# Bos taurus Large ribosomal subunit protein eL36 (RPL36)

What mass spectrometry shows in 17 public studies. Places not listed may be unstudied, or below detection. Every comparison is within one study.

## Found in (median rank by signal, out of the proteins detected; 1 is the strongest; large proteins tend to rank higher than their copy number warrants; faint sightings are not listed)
- submandibular gland  rank 130 of 3100 (1 study)
- cumulus cells  rank 460 of 2100 (1 study)
- endometrial epithelial cells  rank 490 of 1700 (1 study)
- granulosa cells  rank 1000 of 4100 (1 study)
- blastocyst  rank 790 of 2200 (2 studies, 660 to 930)
- MDBK cells  rank 1000 of 3100 (1 study)
- anterior pituitary  rank 1100 of 3800 (1 study)
- MDBK cells (Bos taurus with Caprine alphaherpesvirus 1)  rank 1100 of 3100 (1 study)
- myoblasts  rank 1400 of 4800 (1 study)
- cerebral cortex  rank 820 of 1200 (1 study)
- rumen epithelium  rank 1400 of 3000 (1 study)
- 8-12 cell embryo  rank 990 of 1600 (1 study)
- 4-6 cell embryo  rank 1100 of 1600 (1 study)
- kidney  rank 2400 of 5200 (1 study)
- testis  rank 2600 of 4400 (1 study)
- arcuate nucleus  rank 2700 of 4300 (1 study)

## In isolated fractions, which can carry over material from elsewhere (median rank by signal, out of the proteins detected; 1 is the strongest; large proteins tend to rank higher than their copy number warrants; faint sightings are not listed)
- uterine fluid, extracellular vesicles  rank 190 of 1600 (2 studies, 160 to 230)
- heart, mitochondria  rank 530 of 3500 (1 study)